Title: Arabidopsis thaliana At3g19810, Large ribosomal RNA subunit accumulation protein YCED homolog 1, chloroplastic

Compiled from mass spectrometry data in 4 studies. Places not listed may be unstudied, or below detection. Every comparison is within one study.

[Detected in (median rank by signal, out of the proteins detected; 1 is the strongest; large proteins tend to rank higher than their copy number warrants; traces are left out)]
  seedling	no. 2700 of 5600 (2 studies, 2400 to 3000)
  whole plant	no. 5600 of 8400 (2 studies, 4400 to 6700)

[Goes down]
  Arabidopsis thaliana Col-0 plants | nitrogen starvation vs control with nitrogen | quantified only in control (n=4)
  Arabidopsis thaliana plants | nitrogen starvation vs control with nitrogen, in atg5 knockout | quantified only in atg5 control (n=4)
  Arabidopsis thaliana plants | nitrogen starvation vs control with nitrogen, in atg7 knockout | quantified only in atg7 control (n=4)
  Arabidopsis thaliana plants | nitrogen starvation vs control with nitrogen, in atg8 nine-gene mutant | quantified only in atg8 control (n=4)